Mycobacterium marinum MMAR_3661 – PPE family protein

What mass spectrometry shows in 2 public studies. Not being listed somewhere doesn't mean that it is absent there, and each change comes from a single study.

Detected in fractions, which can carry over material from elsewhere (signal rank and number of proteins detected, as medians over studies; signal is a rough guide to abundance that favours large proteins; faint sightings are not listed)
* cultured cells, culture medium: rank 260 of 1800 (1 study)

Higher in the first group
* surface-associated protein fraction (Genapol X-080 extract) of Mycobacterium marinum cultures | pecA deletion vs wild type | 3.1x (n=3)
* surface-associated protein fraction (Genapol X-080 extract) of Mycobacterium marinum cultures | pecA/pecB/pecC triple frameshift mutant vs wild type | 3x (n=3)